lpqZ – Probable lipoprotein LpqZ, Mycobacterium tuberculosis

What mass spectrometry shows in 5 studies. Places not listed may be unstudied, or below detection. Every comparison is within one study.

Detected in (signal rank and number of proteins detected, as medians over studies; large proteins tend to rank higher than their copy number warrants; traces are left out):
  cultured cells: no. 1300 of 2000 (3 studies, 910 to 1500)

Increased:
  culture filtrate of Mycobacterium tuberculosis clinical isolate S169 cultures; acid stress pH 4.5 vs pH 6.5: 3.9x (n=3)

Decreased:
  cell lysate of Mycobacterium tuberculosis clinical isolate S169 cultures; acid stress pH 4.5 vs pH 6.5: 1.5x (n=3)